# CG30382, Proteasome subunit alpha type, Drosophila melanogaster [E1JGZ9]

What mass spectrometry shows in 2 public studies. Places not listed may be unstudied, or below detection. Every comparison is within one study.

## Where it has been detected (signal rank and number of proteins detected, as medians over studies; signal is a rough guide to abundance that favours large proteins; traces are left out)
- trachea	#300 of 700 (1 study)
- midgut	#700 of 1400 (1 study)

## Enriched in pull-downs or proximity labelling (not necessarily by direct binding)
- NeutrAvidin pull-downs of biotinylated proteins from fat body of Drosophila melanogaster larvae 0 h after wing imaginal disc ablation; cytosolic V5-TurboID vs lacZ without TurboID: 3-fold (n=3)